Title: Bos taurus Ubiquitin-ribosomal protein eL40 fusion protein (UBA52)

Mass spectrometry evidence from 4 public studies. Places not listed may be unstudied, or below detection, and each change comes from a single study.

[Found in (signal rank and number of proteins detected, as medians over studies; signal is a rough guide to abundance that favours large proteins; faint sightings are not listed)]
* MDBK cells: no. 18 of 3100 (1 study)
* MDBK cells (Bos taurus with Caprine alphaherpesvirus 1): no. 20 of 3100 (1 study)
* peripheral blood lymphocytes: no. 150 of 1900 (1 study)
* milk: no. 72 of 400 (1 study)
* kefir (microbial community with Bos taurus): no. 78 of 390 (1 study)
* yogurt (microbial community with Bos taurus): no. 150 of 580 (1 study)
* Brie cheese (microbial community with Bos taurus): no. 250 of 1400 (1 study)

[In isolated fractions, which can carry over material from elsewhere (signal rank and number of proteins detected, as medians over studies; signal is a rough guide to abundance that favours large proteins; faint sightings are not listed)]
* rod outer segments, membranes: no. 69 of 2900 (1 study)